Wfdc18 (WAP four-disulfide core domain protein 18), Mus musculus

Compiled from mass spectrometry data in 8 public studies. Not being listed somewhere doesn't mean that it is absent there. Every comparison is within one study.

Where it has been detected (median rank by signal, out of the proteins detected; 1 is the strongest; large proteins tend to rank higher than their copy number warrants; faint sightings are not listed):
- saliva	#30 of 2700 (1 study)
- oral lavage	#37 of 200 (1 study)
- cerebrospinal fluid	#280 of 1900 (3 studies, 180 to 360)
- sublingual gland	#950 of 3900 (1 study)

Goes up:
- secreted proteins in conditioned medium of mouse prostate organoids carrying a doxycycline-inducible ERG vector; doxycycline-induced ERG expression vs untreated: 7.7-fold (n=4)
- 24 h urine collections from adult LRP2(fl/fl);apoE-Cre mice; proximal tubule megalin deletion vs Cre-negative control, before cardiac arrest and CPR: 3.1-fold (n=2)